Leishmania donovani Uncharacterized protein (LDBPK_260570) [E9BI70]

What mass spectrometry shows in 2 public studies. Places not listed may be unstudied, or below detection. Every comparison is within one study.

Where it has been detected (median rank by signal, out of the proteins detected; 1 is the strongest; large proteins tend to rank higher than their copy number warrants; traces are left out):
axenic amastigotes [rank 680 of 2500 (1 study)]
cultured cells [rank 2100 of 5800 (2 studies, 1700 to 2400)]

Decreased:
Leishmania donovani ornithine decarboxylase deletion (del-odc) promastigotes; 48 h putrescine starvation vs putrescine-supplemented 0 h: 1.5-fold (n=3)